## PA14_28350 (AB hydrolase-1 domain-containing protein), Pseudomonas aeruginosa [A0A0H2ZCK6]

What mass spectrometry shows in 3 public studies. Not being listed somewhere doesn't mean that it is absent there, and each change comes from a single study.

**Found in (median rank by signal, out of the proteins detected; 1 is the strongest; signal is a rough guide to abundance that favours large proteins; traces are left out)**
- pellicle biofilm: rank 280 of 1800 (1 study)

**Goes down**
- Pseudomonas aeruginosa UCBPP-PA14 cells in MOPS minimal medium; nutrient-replete growth vs 48 h nitrogen starvation: 3.3x (n=4)
- Pseudomonas aeruginosa PA14 liquid cultures; 3 h vs 1 h of growth: 1.8x (n=4)
- Pseudomonas aeruginosa PA14 liquid cultures; 6 h vs 1 h of growth: 1.7x (n=4)